## I79_016735 UBX domain-containing protein 1 in Cricetulus griseus

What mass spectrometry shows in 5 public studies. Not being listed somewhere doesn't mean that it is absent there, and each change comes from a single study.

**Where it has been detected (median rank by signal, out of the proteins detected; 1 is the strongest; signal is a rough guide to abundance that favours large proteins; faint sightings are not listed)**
- CHO-K1 cells  rank 1300 of 3700 (4 studies, 420 to 1900)
- CHO-K1GS cells  rank 3000 of 4700 (1 study)

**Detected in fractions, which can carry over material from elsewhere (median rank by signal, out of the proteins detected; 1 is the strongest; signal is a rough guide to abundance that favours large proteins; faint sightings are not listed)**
- CHO cells, subcellular fractions pooled  rank 720 of 4600 (1 study)

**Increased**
- CHO-K1 cells from 2 L bioreactor fed-batch cultivations; day 7 vs day 3 of fed-batch cultivation: 1.5x (n=3)